Title: Salmo salar LOC106604570, Calnexin-like isoform X1

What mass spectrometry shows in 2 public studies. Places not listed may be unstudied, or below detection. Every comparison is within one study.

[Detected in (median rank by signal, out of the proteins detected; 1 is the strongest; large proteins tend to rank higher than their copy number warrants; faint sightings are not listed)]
• pituitary gland	no. 700 of 9400 (1 study)
• medulla oblongata	no. 820 of 9100 (1 study)
• telencephalon	no. 890 of 9700 (1 study)
• cerebellum	no. 1100 of 9300 (1 study)
• optic tectum	no. 1100 of 9400 (1 study)
• skin mucus	no. 360 of 860 (1 study)